FBXO2 (F-box only protein 2), Bos taurus [Q17QK6]

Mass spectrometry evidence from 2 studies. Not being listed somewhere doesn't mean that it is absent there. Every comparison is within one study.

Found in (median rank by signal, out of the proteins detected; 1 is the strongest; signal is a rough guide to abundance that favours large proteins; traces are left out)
  vitreous humor — #420 of 1200 (1 study)

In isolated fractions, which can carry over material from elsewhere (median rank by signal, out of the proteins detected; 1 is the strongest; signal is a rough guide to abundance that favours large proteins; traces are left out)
  oviduct, decellularized extracellular matrix — #620 of 2500 (1 study)

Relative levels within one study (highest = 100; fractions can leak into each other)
  oviduct decellularized extracellular matrix 100, ovarian medulla decellularized extracellular matrix 16